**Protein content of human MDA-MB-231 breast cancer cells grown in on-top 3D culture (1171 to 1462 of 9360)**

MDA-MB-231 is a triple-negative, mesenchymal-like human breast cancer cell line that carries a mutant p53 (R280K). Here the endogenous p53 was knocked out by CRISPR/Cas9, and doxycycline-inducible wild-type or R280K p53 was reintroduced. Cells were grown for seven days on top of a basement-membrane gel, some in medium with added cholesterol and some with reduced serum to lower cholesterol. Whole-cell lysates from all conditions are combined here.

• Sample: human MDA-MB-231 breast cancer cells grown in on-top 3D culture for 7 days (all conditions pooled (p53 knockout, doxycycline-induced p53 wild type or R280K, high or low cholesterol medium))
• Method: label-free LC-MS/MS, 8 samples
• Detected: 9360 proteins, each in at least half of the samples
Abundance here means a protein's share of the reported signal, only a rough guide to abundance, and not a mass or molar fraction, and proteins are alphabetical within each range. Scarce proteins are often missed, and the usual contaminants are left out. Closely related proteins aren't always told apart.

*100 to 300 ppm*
ATP-binding cassette sub-family F member 2 (ABCF2); Acetyl-coenzyme A synthetase, cytoplasmic (ACSS2); Disintegrin and metalloproteinase domain-containing protein 10 (ADAM10); Protein ELYS (AHCTF1); Aflatoxin B1 aldehyde reductase member 2 (AKR7A2); AMP deaminase 2 (AMPD2); Annexin A4 (ANXA4); AP-1 complex subunit mu-1 (AP1M1); RNA helicase aquarius (AQR); Rho GTPase-activating protein 1 (ARHGAP1); Rho GTPase-activating protein 45 (ARHGAP45); Rho guanine nucleotide exchange factor 1 (ARHGEF1); Rho guanine nucleotide exchange factor 2 (ARHGEF2); AT-rich interactive domain-containing protein 1A (ARID1A); ADP-ribosylation factor-like protein 1 (ARL1); ADP-ribosylation factor-like protein 2 (ARL2).
ADP-ribosylation factor-like protein 8B (ARL8B); Actin-related protein 2/3 complex subunit 5 (ARPC5); Ankyrin repeat and SOCS box protein 6 (ASB6); ATPase family AAA domain-containing protein 3A (ATAD3A); Atlastin-2 (ATL2); Sodium/potassium-transporting ATPase subunit beta-1 (ATP1B1); ATP synthase peripheral stalk subunit F6, mitochondrial (ATP5PF); V-type proton ATPase catalytic subunit A (ATP6V1A); V-type proton ATPase subunit B, brain isoform (ATP6V1B2); Ataxin-2-like protein (ATXN2L); Beta-2-microglobulin (B2M); Tyrosine-protein kinase BAZ1B (BAZ1B); Bcl-2-associated transcription factor 1 (BCLAF1); D-beta-hydroxybutyrate dehydrogenase, mitochondrial (BDH1); Flavin reductase (NADPH) (BLVRB); Mitotic checkpoint protein BUB3 (BUB3).
Caldesmon (CALD1); Caprin-1 (CAPRIN1); F-actin-capping protein subunit alpha-2 (CAPZA2); Peripheral plasma membrane protein CASK (CASK); Caveolae-associated protein 3 (CAVIN3); Coiled-coil domain-containing protein 124 (CCDC124); Complement decay-accelerating factor (CD55); CD59 glycoprotein (CD59); Parafibromin (CDC73); MICOS complex subunit MIC19 (CHCHD3); CLIP-associating protein 1 (CLASP1); Mitochondrial disaggregase (CLPB); ATP-dependent clpX-like chaperone, mitochondrial (CLPX); Cap-specific mRNA (nucleoside-2'-O-)-methyltransferase 1 (CMTR1); Collagen alpha-1(VIII) chain (COL8A1); Coatomer subunit gamma-2 (COPG2).
COP9 signalosome complex subunit 2 (COPS2); COP9 signalosome complex subunit 4 (COPS4); Coatomer subunit zeta-1 (COPZ1); Coronin-1C (CORO1C); Cleavage and polyadenylation specificity factor subunit 6 (CPSF6); EF-hand calcium-binding domain-containing protein 4A (CRACR2B); Cartilage-associated protein (CRTAP); Casein kinase II subunit beta (CSNK2B); Cystatin-C (CST3); Cleavage stimulation factor subunit 2 (CSTF2); Catenin alpha-1 (CTNNA1); Cullin-5 (CUL5); Cytochrome b5 type B (CYB5B); Sterol 26-hydroxylase, mitochondrial (CYP27A1); Aspartate--tRNA ligase, mitochondrial (DARS2); N(G),N(G)-dimethylarginine dimethylaminohydrolase 1 (DDAH1).
D-dopachrome decarboxylase (DDT); ATP-dependent RNA helicase DDX3X (DDX3X); Probable ATP-dependent RNA helicase DDX41 (DDX41); ATP-dependent RNA helicase DDX50 (DDX50); Pre-mRNA-splicing factor ATP-dependent RNA helicase DHX16 (DHX16); Disks large homolog 1 (DLG1); DnaJ homolog subfamily C member 11 (DNAJC11); Aspartyl aminopeptidase (DNPEP); Dedicator of cytokinesis protein 7 (DOCK7); Developmentally-regulated GTP-binding protein 1 (DRG1); Desmoplakin (DSP); Thymidylate kinase (DTYMK); Cytoplasmic dynein 1 light intermediate chain 1 (DYNC1LI1); Elongation factor 1-beta (EEF1B2); EH domain-binding protein 1-like protein 1 (EHBP1L1); Translation initiation factor eIF2B subunit gamma (EIF2B3).
Eukaryotic translation initiation factor 3 subunit J (EIF3J); Ectonucleotide pyrophosphatase/phosphodiesterase family member 1 (ENPP1); Ephrin type-A receptor 2 (EPHA2); Epidermal growth factor receptor substrate 15 (EPS15); Erbin (ERBIN); Enhancer of rudimentary homolog (ERH); Erlin-1 (ERLIN1); Erlin-2 (ERLIN2); Endoplasmic reticulum resident protein 44 (ERP44); Persulfide dioxygenase ETHE1, mitochondrial (ETHE1); Exocyst complex component 4 (EXOC4); Exosome complex component 10 (EXOSC10); Protein flightless-1 homolog (FLII); Fascin (FSCN1); FUN14 domain-containing protein 2 (FUNDC2); RNA-binding protein FUS (FUS).
H/ACA ribonucleoprotein complex subunit 1 (GAR1); Gem-associated protein 5 (GEMIN5); ATPase GET3 (GET3); Elongation factor G, mitochondrial (GFM1); GDP-L-fucose synthase (GFUS); COP9 signalosome complex subunit 1 (GPS1); Beta-glucuronidase (GUSB); Histidine--tRNA ligase, cytoplasmic (HARS1); Probable E3 ubiquitin-protein ligase HERC4 (HERC4); Hydroxysteroid dehydrogenase-like protein 2 (HSDL2); Heat shock 70 kDa protein 4L (HSPA4L); Protein HTATIP2 (HTATIP2); Intercellular adhesion molecule 1 (ICAM1); Scaffold protein ILK (ILK); Inverted formin-2 (INF2); Integrin beta-5 (ITGB5).
Sickle tail protein homolog (KIAA1217); Kinesin light chain 1 (KLC1); KRR1 small subunit processome component homolog (KRR1); Leucine--tRNA ligase, mitochondrial (LARS2); LIM domain and actin-binding protein 1 (LIMA1); LIM domain only protein 7 (LMO7); Endoplasmic reticulum junction formation protein lunapark (LNPK); Lipopolysaccharide-responsive and beige-like anchor protein (LRBA); Leucine-rich repeat-containing protein 47 (LRRC47); U6 snRNA-associated Sm-like protein LSm2 (LSM2); U6 snRNA-associated Sm-like protein LSm3 (LSM3); U6 snRNA-associated Sm-like protein LSm8 (LSM8); Dolichyl-diphosphooligosaccharide--protein glycosyltransferase subunit MAGT1 (MAGT1); Lysosomal alpha-mannosidase (MAN2B1); Microtubule-associated protein 1B (MAP1B); Methionine adenosyltransferase 2 subunit beta (MAT2B).
Mini-chromosome maintenance complex-binding protein (MCMBP); Malignant T-cell-amplified sequence 1 (MCTS1); Midasin (MDN1); NAD-dependent malic enzyme, mitochondrial (ME2); Glutathione S-transferase 3, mitochondrial (MGST3); Myosin phosphatase Rho-interacting protein (MPRIP); Large ribosomal subunit protein uL1m (MRPL1); Large ribosomal subunit protein uL24m (MRPL24); Large ribosomal subunit protein mL37 (MRPL37); Large ribosomal subunit protein uL29m (MRPL47); Small ribosomal subunit protein mS26 (MRPS26); DNA mismatch repair protein Msh6 (MSH6); Serine/threonine-protein kinase mTOR (MTOR); NAD kinase 2, mitochondrial (NADK2); Condensin complex subunit 1 (NCAPD2); Nuclear receptor coactivator 5 (NCOA5).
NADH dehydrogenase [ubiquinone] 1 alpha subcomplex subunit 10, mitochondrial (NDUFA10); NADH dehydrogenase [ubiquinone] 1 alpha subcomplex assembly factor 4 (NDUFAF4); NADH dehydrogenase [ubiquinone] iron-sulfur protein 8, mitochondrial (NDUFS8); Neudesin (NENF); Nidogen-2 (NID2); Neurolysin, mitochondrial (NLN); Nuclear protein localization protein 4 homolog (NPLOC4); Nardilysin (NRDC); Nucleobindin-2 (NUCB2); ADP-sugar pyrophosphatase (NUDT5); Nuclear pore complex protein Nup214 (NUP214); OCIA domain-containing protein 2 (OCIAD2); Oxysterol-binding protein 1 (OSBP); Oxysterol-binding protein-related protein 3 (OSBPL3); Protein kinase C and casein kinase substrate in neurons protein 2 (PACSIN2); Parkinson disease protein 7 (PARK7).
Protein-L-isoaspartate(D-aspartate) O-methyltransferase (PCMT1); PDZ and LIM domain protein 4 (PDLIM4); Pyruvate dehydrogenase phosphatase regulatory subunit, mitochondrial (PDPR); Sister chromatid cohesion protein PDS5 homolog B (PDS5B); Phosphoribosylformylglycinamidine synthase (PFAS); Phosphoglycerate kinase 2 (PGK2); Phosphopentomutase (PGM2); Membrane-associated progesterone receptor component 1 (PGRMC1); Phosphatidylinositol transfer protein beta isoform (PITPNB); 1-phosphatidylinositol 4,5-bisphosphate phosphodiesterase beta-3 (PLCB3); Plexin-B2 (PLXNB2); Mitochondrial-processing peptidase subunit alpha (PMPCA); Polyribonucleotide nucleotidyltransferase 1, mitochondrial (PNPT1); Protein O-glucosyltransferase 3 (POGLUT3); DNA polymerase delta catalytic subunit (POLD1); DNA-directed RNA polymerase I subunit RPA1 (POLR1A).
DNA-directed RNA polymerase II subunit RPB1 (POLR2A); Peptidyl-prolyl cis-trans isomerase H (PPIH); Protein phosphatase methylesterase 1 (PPME1); Serine/threonine-protein phosphatase PP1-alpha catalytic subunit (PPP1CA); Serine/threonine-protein phosphatase PP1-beta catalytic subunit (PPP1CB); Protein phosphatase 1 regulatory subunit 12A (PPP1R12A); Serine/threonine-protein phosphatase 2A catalytic subunit alpha isoform (PPP2CA); Serine/threonine-protein phosphatase 2A 55 kDa regulatory subunit B alpha isoform (PPP2R2A); Serine/threonine-protein phosphatase 5 (PPP5C); cAMP-dependent protein kinase type I-alpha regulatory subunit (PRKAR1A); Serine/threonine-protein kinase PRP4 homolog (PRP4K); U4/U6 small nuclear ribonucleoprotein Prp31 (PRPF31); Pre-mRNA-processing factor 40 homolog A (PRPF40A); Proteasome subunit beta type-7 (PSMB7); Proteasome subunit beta type-8 (PSMB8); 26S proteasome non-ATPase regulatory subunit 5 (PSMD5).
Proteasome inhibitor PI31 subunit (PSMF1); Small ribosomal subunit protein mS39 (PTCD3); Peptidyl-tRNA hydrolase 2, mitochondrial (PTRH2); Periodic tryptophan protein 2 homolog (PWP2); Ras-related protein Rab-33B (RAB33B); Ras-related protein Rab-35 (RAB35); Rab3 GTPase-activating protein non-catalytic subunit (RAB3GAP2); Ras-related C3 botulinum toxin substrate 1 (RAC1); Ras-related C3 botulinum toxin substrate 2 (RAC2); Double-strand-break repair protein rad21 homolog (RAD21); Ribonucleoprotein PTB-binding 1 (RAVER1); RNA-binding protein 10 (RBM10); RNA-binding protein 12B (RBM12B); Protein RCC2 (RCC2); GTP-binding protein Rheb (RHEB); Chaperone Ric-8A (RIC8A).
RNA-binding protein with serine-rich domain 1 (RNPS1); RNA polymerase II-associated protein 3 (RPAP3); Small ribosomal subunit protein eS21 (RPS21); Ras-related protein R-Ras (RRAS); Ribosomal RNA processing protein 1 homolog B (RRP1B); Ras suppressor protein 1 (RSU1); RNA transcription, translation and transport factor protein (RTRAF); RUN and FYVE domain-containing protein 1 (RUFY1); Serum amyloid A-1 protein (SAA1); Serine--tRNA ligase, mitochondrial (SARS2); Saccharopine dehydrogenase-like oxidoreductase (SCCPDH); Sec1 family domain-containing protein 1 (SCFD1); Protein SDA1 homolog (SDAD1); Syndecan-4 (SDC4); Protein SEC13 homolog (SEC13); Vesicle-trafficking protein SEC22b (SEC22B).
Protein transport protein Sec61 subunit beta (SEC61B); Splicing factor 1 (SF1); Splicing factor 3A subunit 2 (SF3A2); N-sulphoglucosamine sulphohydrolase (SGSH); Small glutamine-rich tetratricopeptide repeat-containing protein alpha (SGTA); Adapter SH3BGRL (SH3BGRL); SRA stem-loop-interacting RNA-binding protein, mitochondrial (SLIRP); STE20-like serine/threonine-protein kinase (SLK); Spermine synthase (SMS); WD40 repeat-containing protein SMU1 (SMU1); Sorting nexin-2 (SNX2); Superoxide dismutase [Cu-Zn] (SOD1); Sortilin (SORT1); C-Jun-amino-terminal kinase-interacting protein 4 (SPAG9); SPATS2-like protein (SPATS2L); Sequestosome-1 (SQSTM1).
Serine/arginine-rich splicing factor 6 (SRSF6); Cohesin subunit SA-2 (STAG2); Syntaxin-binding protein 2 (STXBP2); Syntaxin-binding protein 3 (STXBP3); Succinate--CoA ligase [ADP-forming] subunit beta, mitochondrial (SUCLA2); Protein SGT1 homolog (SUGT1); Inactive C-alpha-formylglycine-generating enzyme 2 (SUMF2); Transcription elongation factor SPT5 (SUPT5H); Antigen peptide transporter 2 (TAP2); Tubulin-folding cofactor B (TBCB); Transcription elongation factor A protein-like 3 (TCEAL3); Testis-expressed protein 264 (TEX264); Transcription factor A, mitochondrial (TFAM); Protein THEM6 (THEM6); THO complex subunit 2 (THOC2); Metalloproteinase inhibitor 1 (TIMP1).
Calcium load-activated calcium channel (TMCO1); Transmembrane emp24 domain-containing protein 7 (TMED7); Tensin-3 (TNS3); Mitochondrial import receptor subunit TOM34 (TOMM34); Tropomyosin beta chain (TPM2); Tripeptidyl-peptidase 2 (TPP2); Translationally-controlled tumor protein (TPT1); Cdc42-interacting protein 4 (TRIP10); E3 ubiquitin-protein ligase TRIP12 (TRIP12); Translin (TSN); Thioredoxin-like protein 1 (TXNL1); Uveal autoantigen with coiled-coil domains and ankyrin repeats (UACA); Ubiquitin-conjugating enzyme E2 L3 (UBE2L3); Ubiquitin-conjugating enzyme E2 variant 1 (UBE2V1); Ubiquitin-protein ligase E3C (UBE3C); Ubiquitin conjugation factor E4 A (UBE4A).
E3 ubiquitin-protein ligase UBR5 (UBR5); Nucleolar transcription factor 1 (UBTF); Ubiquitin recognition factor in ER-associated degradation protein 1 (UFD1); E3 UFM1-protein ligase 1 (UFL1); UDP-glucose 6-dehydrogenase (UGDH); Ubiquitin carboxyl-terminal hydrolase 24 (USP24); U3 small nucleolar RNA-associated protein 14 homolog A (UTP14A); Vesicle-associated membrane protein 8 (VAMP8); Vesicle-associated membrane protein-associated protein B/C (VAPB); WW domain-binding protein 11 (WBP11); WD repeat-containing protein 11 (WDR11); Ribosome biogenesis protein WDR12 (WDR12); WD repeat-containing protein 3 (WDR3); WD repeat-containing protein 75 (WDR75); ATPase WRNIP1 (WRNIP1); Exportin-7 (XPO7).
Transcriptional coactivator YAP1 (YAP1); 14-3-3 protein gamma (YWHAG); CAAX prenyl protease 1 homolog (ZMPSTE24); Zyxin (ZYX).